## Metal-dependent peptidase (CD630_25820), Clostridioides difficile [Q182S1]

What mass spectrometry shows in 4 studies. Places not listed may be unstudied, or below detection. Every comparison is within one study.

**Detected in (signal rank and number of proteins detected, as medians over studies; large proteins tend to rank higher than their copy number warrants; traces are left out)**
* cultured cells (Clostridioides difficile with Agathobacter rectalis)	no. 660 of 1700 (1 study)
* cultured cells	no. 750 of 1600 (3 studies, 590 to 1000)

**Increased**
* spores of Clostridioides difficile 630 vs vegetative cells of Clostridioides difficile 630 grown in culture; spores vs vegetative cells: 9.7× (n=3)